P01852 (T-cell receptor beta-1 chain C region), Mus musculus

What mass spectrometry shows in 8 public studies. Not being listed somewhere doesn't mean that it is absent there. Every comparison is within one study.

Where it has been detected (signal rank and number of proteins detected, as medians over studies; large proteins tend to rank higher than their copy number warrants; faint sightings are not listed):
activated splenocytes	rank 1400 of 5000 (1 study)
activated T cells	rank 1100 of 2300 (1 study)
thymus	rank 1500 of 3500 (1 study)
naive CD4+ T cells	rank 2200 of 3800 (1 study)
Th17 cells	rank 2200 of 3100 (1 study)
activated CD4+ T cells	rank 2800 of 4600 (2 studies, 2500 to 3000)

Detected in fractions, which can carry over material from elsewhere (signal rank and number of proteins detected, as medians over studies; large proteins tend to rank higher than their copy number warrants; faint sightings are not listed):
T cells, extracellular vesicles	rank 130 of 620 (1 study)

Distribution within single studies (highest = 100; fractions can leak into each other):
thymus 100, spleen 32

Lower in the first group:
activated (CD11a-positive) vs control (CD11a-negative) CD4+ T cells, in wild-type mice — flow-sorted splenic CD4+ T cells from Plasmodium chabaudi-infected mice at day 6 of infection — 1.5× (n=3)

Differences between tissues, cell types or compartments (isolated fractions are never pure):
thymus vs spleen — Mus musculus — 2.7× higher (n=3)